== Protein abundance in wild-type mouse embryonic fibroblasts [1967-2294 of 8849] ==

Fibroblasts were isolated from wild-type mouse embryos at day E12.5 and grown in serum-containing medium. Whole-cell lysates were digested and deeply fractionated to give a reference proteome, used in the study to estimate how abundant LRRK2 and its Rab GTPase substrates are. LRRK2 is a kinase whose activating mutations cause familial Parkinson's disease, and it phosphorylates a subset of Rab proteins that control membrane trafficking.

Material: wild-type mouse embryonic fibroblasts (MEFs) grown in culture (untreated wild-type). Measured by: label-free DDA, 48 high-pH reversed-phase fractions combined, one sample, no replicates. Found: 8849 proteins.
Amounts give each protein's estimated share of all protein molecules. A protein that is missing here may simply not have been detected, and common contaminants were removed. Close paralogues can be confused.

Pcca (Propionyl-CoA carboxylase alpha chain, mitochondrial): 55 ppm; Pccb (Propionyl-CoA carboxylase beta chain, mitochondrial): 55 ppm; Igfbp4 (Insulin-like growth factor-binding protein 4): 55 ppm; Pnpt1 (Polyribonucleotide nucleotidyltransferase 1, mitochondrial): 55 ppm; Arih1 (E3 ubiquitin-protein ligase ARIH1): 55 ppm; Pepd (Xaa-Pro dipeptidase): 55 ppm; Kdsr (3-ketodihydrosphingosine reductase): 55 ppm; Slc66a3 (Solute carrier family 66 member 3): 55 ppm; Pex14 (Peroxisomal membrane protein PEX14): 55 ppm; Smarcc1 (SWI/SNF complex subunit SMARCC1): 54 ppm; Rock2 (Rho-associated protein kinase 2): 54 ppm; Ptpn9 (Tyrosine-protein phosphatase non-receptor type 9): 54 ppm.
Ppp3ca (Protein phosphatase 3 catalytic subunit alpha): 54 ppm; Acsf2 (Medium-chain acyl-CoA ligase ACSF2, mitochondrial): 54 ppm; Trip6 (Thyroid receptor-interacting protein 6): 54 ppm; Bclaf1 (Bcl-2-associated transcription factor 1): 54 ppm; Fam98b (Protein FAM98B): 54 ppm; Bpnt2 (Golgi-resident adenosine 3',5'-bisphosphate 3'-phosphatase): 54 ppm; Hsd17b7 (3-keto-steroid reductase/17-beta-hydroxysteroid dehydrogenase 7): 54 ppm; Rrm1 (Ribonucleoside-diphosphate reductase large subunit): 54 ppm; Cmtm4 (CKLF-like MARVEL transmembrane domain-containing protein 4): 54 ppm; Paip1 (Polyadenylate-binding protein-interacting protein 1): 54 ppm; Ifit1 (Antiviral innate immune response effector IFIT1): 54 ppm; Sting1 (Stimulator of interferon genes protein): 54 ppm.
Camk2g (Calcium/calmodulin-dependent protein kinase type II subunit gamma): 54 ppm; Pip4p2 (Type 2 phosphatidylinositol 4,5-bisphosphate 4-phosphatase): 54 ppm; Ube2z (Ubiquitin-conjugating enzyme E2 Z): 54 ppm; Trnt1 (CCA tRNA nucleotidyltransferase 1, mitochondrial): 54 ppm; Nop2 (28S rRNA (cytosine-C(5))-methyltransferase): 54 ppm; Oxsr1 (Serine/threonine-protein kinase OSR1): 54 ppm; Csnk2a2 (Casein kinase II subunit alpha'): 54 ppm; Plcd1 (1-phosphatidylinositol 4,5-bisphosphate phosphodiesterase delta-1): 54 ppm; Plaa (Phospholipase A-2-activating protein): 54 ppm; Sgcd (Delta-sarcoglycan): 53 ppm; Aaas (Aladin): 53 ppm; Gys1 (Glycogen [starch] synthase, muscle): 53 ppm.
Htatip2 (Protein HTATIP2): 53 ppm; Cask (Peripheral plasma membrane protein CASK): 53 ppm; Wdr77 (Methylosome protein WDR77): 53 ppm; Ano10 (Anoctamin-10): 53 ppm; Ado (2-aminoethanethiol dioxygenase): 53 ppm; Ik (Protein Red): 53 ppm; Thoc3 (THO complex subunit 3): 53 ppm; Chmp1a (Charged multivesicular body protein 1a): 53 ppm; Lyrm4 (LYR motif-containing protein 4): 53 ppm; Anpep (Aminopeptidase N): 53 ppm; Copz2 (Coatomer subunit zeta-2): 53 ppm; Cul2 (Cullin-2): 53 ppm.
Mxra8 (Matrix remodeling-associated protein 8): 53 ppm; Nup35 (Nucleoporin NUP35): 53 ppm; Rprd1a (Regulation of nuclear pre-mRNA domain-containing protein 1A): 53 ppm; Cpe (Carboxypeptidase E): 53 ppm; Fam136a (Protein FAM136A): 53 ppm; Mapk14 (Mitogen-activated protein kinase 14): 52 ppm; Prpsap2 (Phosphoribosyl pyrophosphate synthase-associated protein 2): 52 ppm; Pmpca (Mitochondrial-processing peptidase subunit alpha): 52 ppm; Man2b1 (Lysosomal alpha-mannosidase): 52 ppm; Uap1 (UDP-N-acetylhexosamine pyrophosphorylase): 52 ppm; Epha2 (Ephrin type-A receptor 2): 52 ppm; Sdf2l1 (Stromal cell-derived factor 2-like protein 1): 52 ppm.
Vps28 (Vacuolar protein sorting-associated protein 28 homolog): 52 ppm; Ube2g2 (Ubiquitin-conjugating enzyme E2 G2): 52 ppm; Ppp4c (Serine/threonine-protein phosphatase 4 catalytic subunit): 51 ppm; Ece1 (Endothelin-converting enzyme 1): 51 ppm; Dynlt3 (Dynein light chain Tctex-type 3): 51 ppm; Fbxw8 (F-box/WD repeat-containing protein 8): 51 ppm; Cdkn1a (Cyclin-dependent kinase inhibitor 1): 51 ppm; Elp1 (Elongator complex protein 1): 51 ppm; Gpc1 (Glypican-1): 51 ppm; Pfas (Phosphoribosylformylglycinamidine synthase): 51 ppm; Hibch (3-hydroxyisobutyryl-CoA hydrolase, mitochondrial): 51 ppm; Tmlhe (Trimethyllysine dioxygenase, mitochondrial): 51 ppm.
Dctn6 (Dynactin subunit 6): 51 ppm; Emg1 (Ribosomal RNA small subunit methyltransferase NEP1): 51 ppm; Cnot9 (CCR4-NOT transcription complex subunit 9): 51 ppm; Fam162a (Protein FAM162A): 51 ppm; Cherp (Calcium homeostasis endoplasmic reticulum protein): 51 ppm; Tnks1bp1 (182 kDa tankyrase-1-binding protein): 51 ppm; Cdc123 (Translation initiation factor eIF2 assembly protein): 51 ppm; Vrk1 (Serine/threonine-protein kinase VRK1): 51 ppm; Stx4 (Syntaxin-4): 50 ppm; Ndc1 (Nucleoporin NDC1): 50 ppm; Pgm2 (Phosphopentomutase): 50 ppm; Nif3l1 (NIF3-like protein 1): 50 ppm.
Tapbp (Tapasin): 50 ppm; Cdc23 (Cell division cycle protein 23 homolog): 50 ppm; Ufsp2 (Ufm1-specific protease 2): 50 ppm; Imp4 (U3 small nucleolar ribonucleoprotein protein IMP4): 50 ppm; Myh11 (Myosin-11): 50 ppm; Vamp7 (Vesicle-associated membrane protein 7): 50 ppm; Acot2 (Acyl-coenzyme A thioesterase 2, mitochondrial): 50 ppm; Mrpl4 (Large ribosomal subunit protein uL4m): 50 ppm; Fndc3b (Fibronectin type III domain-containing protein 3B): 50 ppm; Plau (Urokinase-type plasminogen activator): 50 ppm; Clpx (ATP-dependent clpX-like chaperone, mitochondrial): 50 ppm; Prpf6 (Pre-mRNA-processing factor 6): 50 ppm.
Ppp1r8 (Nuclear inhibitor of protein phosphatase 1): 50 ppm; Ech1 (Delta(3,5)-Delta(2,4)-dienoyl-CoA isomerase, mitochondrial): 50 ppm; Mrps5 (Small ribosomal subunit protein uS5m): 49 ppm; Fblim1 (Filamin-binding LIM protein 1): 49 ppm; Pde6d (Retinal rod rhodopsin-sensitive cGMP 3',5'-cyclic phosphodiesterase subunit delta): 49 ppm; Gsr (Glutathione reductase, mitochondrial): 49 ppm; Hikeshi (Protein Hikeshi): 49 ppm; Mrpl3 (Large ribosomal subunit protein uL3m): 49 ppm; Pfkm (ATP-dependent 6-phosphofructokinase, muscle type): 49 ppm; Ada (Adenosine deaminase): 49 ppm; Prkaa1 (5'-AMP-activated protein kinase catalytic subunit alpha-1): 49 ppm; Chchd6 (MICOS complex subunit Mic25): 49 ppm.
Emc10 (ER membrane protein complex subunit 10): 49 ppm; Pgm3 (Phosphoacetylglucosamine mutase): 49 ppm; Slc25a22 (Mitochondrial glutamate carrier 1): 49 ppm; Trim56 (E3 ubiquitin-protein ligase TRIM56): 49 ppm; Nup50 (Nuclear pore complex protein Nup50): 49 ppm; Vps4a (Vacuolar protein sorting-associated protein 4A): 49 ppm; Ifi205b (Interferon-activable protein 205-B): 49 ppm; P4ha3 (Prolyl 4-hydroxylase subunit alpha-3): 49 ppm; Dap3 (Small ribosomal subunit protein mS29): 48 ppm; Nek2 (Serine/threonine-protein kinase Nek2): 48 ppm; Rrm2 (Ribonucleoside-diphosphate reductase subunit M2): 48 ppm; Phf6 (PHD finger protein 6): 48 ppm.
Ap3d1 (AP-3 complex subunit delta-1): 48 ppm; Nup133 (Nuclear pore complex protein Nup133): 48 ppm; Acyp1 (Acylphosphatase-1): 48 ppm; Impdh1 (Inosine-5'-monophosphate dehydrogenase 1): 48 ppm; Rpl7l1 (Large ribosomal subunit protein uL30-like 1): 48 ppm; Mrps35 (Small ribosomal subunit protein mS35): 48 ppm; Pdlim2 (PDZ and LIM domain protein 2): 48 ppm; Cul3 (Cullin-3): 48 ppm; Brcc3 (Lys-63-specific deubiquitinase BRCC36): 48 ppm; Ptp4a2 (Protein tyrosine phosphatase type IVA 2): 48 ppm; Mrps25 (Small ribosomal subunit protein mS25): 48 ppm; Spcs3 (Signal peptidase complex subunit 3): 48 ppm.
Eri3 (ERI1 exoribonuclease 3): 48 ppm; Strn (Striatin): 48 ppm; Itgb3 (Integrin beta-3): 48 ppm; Ckap5 (Cytoskeleton-associated protein 5): 48 ppm; Ufd1 (Ubiquitin recognition factor in ER-associated degradation protein 1): 48 ppm; Slc25a13 (Electrogenic aspartate/glutamate antiporter SLC25A13, mitochondrial): 48 ppm; Ap1b1 (AP-1 complex subunit beta-1): 48 ppm; Csnk1a1 (Casein kinase I isoform alpha): 48 ppm; Fam50a (Protein FAM50A): 48 ppm; Grwd1 (Glutamate-rich WD repeat-containing protein 1): 48 ppm; Tnpo3 (Transportin-3): 48 ppm; Tmbim6 (Bax inhibitor 1): 48 ppm.
Sec24a (Protein transport protein Sec24A): 48 ppm; Rwdd4 (RWD domain-containing protein 4): 47 ppm; Rela (Transcription factor p65): 47 ppm; Bpnt1 (3'(2'),5'-bisphosphate nucleotidase 1): 47 ppm; Hmgcl (Hydroxymethylglutaryl-CoA lyase, mitochondrial): 47 ppm; Appl1 (DCC-interacting protein 13-alpha): 47 ppm; Ddx47 (Probable ATP-dependent RNA helicase DDX47): 47 ppm; Serhl (Serine hydrolase-like protein): 47 ppm; Ano6 (Anoctamin-6): 47 ppm; Mccc1 (Methylcrotonoyl-CoA carboxylase subunit alpha, mitochondrial): 47 ppm; Cdh11 (Cadherin-11): 47 ppm; Supt5h (Transcription elongation factor SPT5): 47 ppm.
Grb10 (Growth factor receptor-bound protein 10): 47 ppm; Cd68 (Macrosialin): 47 ppm; Rnps1 (RNA-binding protein with serine-rich domain 1): 47 ppm; Abcf1 (ATP-binding cassette sub-family F member 1): 47 ppm; Amdhd2 (N-acetylglucosamine-6-phosphate deacetylase): 47 ppm; Mtx1 (Metaxin-1): 47 ppm; Kras (GTPase KRas): 47 ppm; Ube2a (Ubiquitin-conjugating enzyme E2 A): 47 ppm; Acad8 (Isobutyryl-CoA dehydrogenase, mitochondrial): 47 ppm; Slc7a5 (Large neutral amino acids transporter small subunit 1): 47 ppm; Gosr1 (Golgi SNAP receptor complex member 1): 47 ppm; Commd9 (COMM domain-containing protein 9): 47 ppm.
Pds5a (Sister chromatid cohesion protein PDS5 homolog A): 47 ppm; Bysl (Bystin): 47 ppm; Ccn5 (CCN family member 5): 46 ppm; Pbxip1 (Pre-B-cell leukemia transcription factor-interacting protein 1): 46 ppm; Cyp2f2 (Cytochrome P450 2F2): 46 ppm; Msi2 (RNA-binding protein Musashi homolog 2): 46 ppm; Nln (Neurolysin, mitochondrial): 46 ppm; Thoc7 (THO complex subunit 7 homolog): 46 ppm; Mpdu1 (Mannose-P-dolichol utilization defect 1 protein): 46 ppm; Zfp36l2 (mRNA decay activator protein ZFP36L2): 46 ppm; Sumf1 (Formylglycine-generating enzyme): 46 ppm; Cpt1a (Carnitine O-palmitoyltransferase 1, liver isoform): 46 ppm.
Mrpl23 (Large ribosomal subunit protein uL23m): 46 ppm; Opa1 (Dynamin-like GTPase OPA1, mitochondrial): 46 ppm; Tomm6 (Mitochondrial import receptor subunit TOM6 homolog): 46 ppm; Arfgap1 (ADP-ribosylation factor GTPase-activating protein 1): 46 ppm; Mical2 ([F-actin]-monooxygenase MICAL2): 46 ppm; Mapkapk2 (MAP kinase-activated protein kinase 2): 46 ppm; Pawr (PRKC apoptosis WT1 regulator protein): 46 ppm; Dcaf7 (DDB1- and CUL4-associated factor 7): 46 ppm; Nudt11/Nudt10 (Diphosphoinositol polyphosphate phosphohydrolase 3-beta): 46 ppm; Tubg1 (Tubulin gamma-1 chain): 46 ppm; Mcrip1 (Mapk-regulated corepressor-interacting protein 1): 46 ppm; Ythdf2 (YTH domain-containing family protein 2): 46 ppm.
Fnta (Protein farnesyltransferase/geranylgeranyltransferase type-1 subunit alpha): 46 ppm; Rab12 (Ras-related protein Rab-12): 46 ppm; Slc25a17 (Peroxisomal membrane protein PMP34): 46 ppm; Wdr45b (WD repeat domain phosphoinositide-interacting protein 3): 45 ppm; Dctn4 (Dynactin subunit 4): 45 ppm; Nup98 (Nuclear pore complex protein Nup98-Nup96): 45 ppm; Amacr (Alpha-methylacyl-CoA racemase): 45 ppm; Usp7 (Ubiquitin carboxyl-terminal hydrolase 7): 45 ppm; Sec23b (Protein transport protein Sec23B): 45 ppm; Usp9x (Ubiquitin carboxyl-terminal hydrolase 9X): 45 ppm; Ddx50 (ATP-dependent RNA helicase DDX50): 45 ppm; Tmco1 (Calcium load-activated calcium channel): 45 ppm.
Ctbp2 (C-terminal-binding protein 2): 45 ppm; Micos13 (MICOS complex subunit MIC13): 45 ppm; Acsl4 (Long-chain-fatty-acid--CoA ligase 4): 45 ppm; Nedd4l (E3 ubiquitin-protein ligase NEDD4-like): 45 ppm; Rigi (Antiviral innate immune response receptor RIG-I): 45 ppm; Erlec1 (Endoplasmic reticulum lectin 1): 45 ppm; Nat10 (RNA cytidine acetyltransferase): 45 ppm; Apeh (Acylamino-acid-releasing enzyme): 45 ppm; Ptges2 (Prostaglandin E synthase 2): 45 ppm; Cr1l (Complement component receptor 1-like protein): 45 ppm; Smc2 (Structural maintenance of chromosomes protein 2): 45 ppm; Ripk3 (Receptor-interacting serine/threonine-protein kinase 3): 45 ppm.
Nup107 (Nuclear pore complex protein Nup107): 45 ppm; Fermt3 (Fermitin family homolog 3): 45 ppm; Hcfc1 (Host cell factor 1): 45 ppm; Jup (Junction plakoglobin): 45 ppm; Rbm17 (Splicing factor 45): 45 ppm; Imp3 (U3 small nucleolar ribonucleoprotein protein IMP3): 45 ppm; Actr1b (Beta-centractin): 45 ppm; Thoc6 (THO complex subunit 6 homolog): 45 ppm; Sae1 (SUMO-activating enzyme subunit 1): 45 ppm; Afg3l2 (Mitochondrial inner membrane m-AAA protease component AFG3L2): 45 ppm; Tmpo (Lamina-associated polypeptide 2, isoforms alpha/zeta): 44 ppm; Mccc2 (Methylcrotonoyl-CoA carboxylase beta chain, mitochondrial): 44 ppm.
Ubfd1 (Ubiquitin domain-containing protein UBFD1): 44 ppm; Luc7l (Putative RNA-binding protein Luc7-like 1): 44 ppm; Lzic (Protein LZIC): 44 ppm; Akt1 (RAC-alpha serine/threonine-protein kinase): 44 ppm; Osbpl9 (Oxysterol-binding protein-related protein 9): 44 ppm; Alg11 (GDP-Man:Man(3)GlcNAc(2)-PP-Dol alpha-1,2-mannosyltransferase): 44 ppm; Exoc4 (Exocyst complex component 4): 44 ppm; Auh (Methylglutaconyl-CoA hydratase, mitochondrial): 44 ppm; Pigt (GPI-anchor transamidase component PIGT): 44 ppm; Gnaq (Guanine nucleotide-binding protein G(q) subunit alpha): 44 ppm; Hgfac (Hepatocyte growth factor activator serine protease): 44 ppm; Afap1 (Actin filament-associated protein 1): 44 ppm.
Rfc4 (Replication factor C subunit 4): 44 ppm; Ncdn (Neurochondrin): 44 ppm; Ripor1 (Rho family-interacting cell polarization regulator 1): 44 ppm; Mycbp (c-Myc-binding protein): 44 ppm; Tmem106b (Transmembrane protein 106B): 44 ppm; Exosc1 (Exosome complex component CSL4): 44 ppm; Akr1b7 (Aldo-keto reductase family 1 member B7): 44 ppm; Irak4 (Interleukin-1 receptor-associated kinase 4): 44 ppm; Lpgat1 (Acyl-CoA:lysophosphatidylglycerol acyltransferase 1): 44 ppm; Prnp (Major prion protein): 44 ppm; Clcf1 (Cardiotrophin-like cytokine factor 1): 44 ppm; Txndc9 (Thioredoxin domain-containing protein 9): 44 ppm.
Nudt2 (Bis(5'-nucleosyl)-tetraphosphatase [asymmetrical]): 44 ppm; Slc1a5 (Neutral amino acid transporter B(0)): 44 ppm; Eif2ak2 (Interferon-induced, double-stranded RNA-activated protein kinase): 44 ppm; Plekho2 (Pleckstrin homology domain-containing family O member 2): 44 ppm; Bles03 (UPF0696 protein C11orf68 homolog): 44 ppm; Dnajc11 (DnaJ homolog subfamily C member 11): 44 ppm; Mrps27 (Small ribosomal subunit protein mS27): 44 ppm; Gulp1 (PTB domain-containing engulfment adapter protein 1): 44 ppm; Xrn2 (5'-3' exoribonuclease 2): 44 ppm; Cast (Calpastatin): 44 ppm; RO60 (RNA-binding protein Ro60): 44 ppm; Tiprl (TIP41-like protein): 43 ppm.
Vps26b (Vacuolar protein sorting-associated protein 26B): 43 ppm; Slc27a4 (Long-chain fatty acid transport protein 4): 43 ppm; Itm2c (Integral membrane protein 2C): 43 ppm; Wdr43 (WD repeat-containing protein 43): 43 ppm; Timm17b (Mitochondrial import inner membrane translocase subunit Tim17-B): 43 ppm; Exosc5 (Exosome complex component RRP46): 43 ppm; Man1a2 (Mannosyl-oligosaccharide 1,2-alpha-mannosidase IB): 43 ppm; Dohh (Deoxyhypusine hydroxylase): 43 ppm; Uqcrh (Cytochrome b-c1 complex subunit 6, mitochondrial): 43 ppm; Nosip (Nitric oxide synthase-interacting protein): 43 ppm; Slc12a4 (Solute carrier family 12 member 4): 43 ppm; Tbl1x (F-box-like/WD repeat-containing protein TBL1X): 43 ppm.
Arhgef2 (Rho guanine nucleotide exchange factor 2): 43 ppm; Jak1 (Tyrosine-protein kinase JAK1): 43 ppm; Ppp1cc (Serine/threonine-protein phosphatase PP1-gamma catalytic subunit): 43 ppm; Ddx18 (ATP-dependent RNA helicase DDX18): 43 ppm; Gtpbp4 (GTP-binding protein 4): 43 ppm; Stam (Signal transducing adapter molecule 1): 43 ppm; Lypla1 (Acyl-protein thioesterase 1): 43 ppm; Prss23 (Serine protease 23): 43 ppm; Wdr3 (WD repeat-containing protein 3): 43 ppm; Dpep1 (Dipeptidase 1): 43 ppm; Xpo7 (Exportin-7): 43 ppm; Uck1 (Uridine-cytidine kinase 1): 43 ppm.
Rab4b (Ras-related protein Rab-4B): 43 ppm; Mfap4 (Microfibril-associated glycoprotein 4): 43 ppm; Gtpbp1 (GTP-binding protein 1): 43 ppm; U2surp (U2 snRNP-associated SURP motif-containing protein): 43 ppm; Il1rap (Interleukin-1 receptor accessory protein): 43 ppm; Myo5a (Unconventional myosin-Va): 42 ppm; Stau1 (Double-stranded RNA-binding protein Staufen homolog 1): 42 ppm; Sco2 (Protein SCO2 homolog, mitochondrial): 42 ppm; Tmem97 (Sigma intracellular receptor 2): 42 ppm; Pum1 (Pumilio homolog 1): 42 ppm; Prkab1 (5'-AMP-activated protein kinase subunit beta-1): 42 ppm; Apoe (Apolipoprotein E): 42 ppm.
Pxdn (Peroxidasin homolog): 42 ppm; Glyr1 (Cytokine-like nuclear factor N-PAC): 42 ppm; Cops7a (COP9 signalosome complex subunit 7a): 42 ppm; Col18a1 (Collagen alpha-1(XVIII) chain): 42 ppm; Col8a1 (Collagen alpha-1(VIII) chain): 42 ppm; Npm3 (Nucleoplasmin-3): 42 ppm; Snx27 (Sorting nexin-27): 42 ppm; Rab22a (Ras-related protein Rab-22A): 42 ppm; Ppm1a (Protein phosphatase 1A): 42 ppm; Ggh (Gamma-glutamyl hydrolase): 42 ppm; Nrdc (Nardilysin): 42 ppm; Cdk5 (Cyclin-dependent kinase 5): 42 ppm.
Stxbp1 (Syntaxin-binding protein 1): 42 ppm; Elmo2 (Engulfment and cell motility protein 2): 42 ppm; Pex11b (Peroxisomal membrane protein 11B): 42 ppm; Cbr4 (3-oxoacyl-[acyl-carrier-protein] reductase): 42 ppm; Scamp1 (Secretory carrier-associated membrane protein 1): 42 ppm; Pelp1 (Proline-, glutamic acid- and leucine-rich protein 1): 42 ppm; Rad21 (Double-strand-break repair protein rad21 homolog): 42 ppm; Dnajc5 (DnaJ homolog subfamily C member 5): 42 ppm; Tmem9b (Transmembrane protein 9B): 42 ppm; Tubgcp3 (Gamma-tubulin complex component 3): 42 ppm; Hook3 (Protein Hook homolog 3): 42 ppm; Tex10 (Testis-expressed protein 10): 42 ppm.
Smndc1 (Survival of motor neuron-related-splicing factor 30): 42 ppm; Ube2v2 (Ubiquitin-conjugating enzyme E2 variant 2): 42 ppm; Mid1 (E3 ubiquitin-protein ligase Midline-1): 42 ppm; Mak16 (Protein MAK16 homolog): 42 ppm.